**Danio rerio ctdspl2a (CTD small phosphatase-like protein 2-A)**

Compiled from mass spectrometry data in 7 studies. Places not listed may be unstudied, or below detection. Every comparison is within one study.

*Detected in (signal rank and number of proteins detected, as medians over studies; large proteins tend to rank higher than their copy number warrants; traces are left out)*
• sperm; #2000 of 4700 (1 study)
• embryo; #3100 of 7700 (1 study)
• larva; #2900 of 6000 (1 study)
• liver; #3300 of 5200 (1 study)
• atrium; #3500 of 5300 (1 study)
• larval trunk; #3800 of 5700 (1 study)
• PAC2 cells; #4100 of 6400 (1 study)